## Plipastatin synthase subunit E (ppsE) in Bacillus subtilis

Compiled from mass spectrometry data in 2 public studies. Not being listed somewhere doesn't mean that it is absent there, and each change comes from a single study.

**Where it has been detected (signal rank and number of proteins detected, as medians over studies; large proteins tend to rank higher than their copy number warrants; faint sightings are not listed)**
pellicle biofilm [rank 800 of 2500 (1 study)]
cultured cells [rank 930 of 1700 (1 study)]

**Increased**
20 h vs 8 h of biofilm growth [pellicle biofilm of Bacillus subtilis NCIB 3610]: 4.7× (n=3)
32 h vs 8 h of biofilm growth [pellicle biofilm of Bacillus subtilis NCIB 3610]: 3.6× (n=3)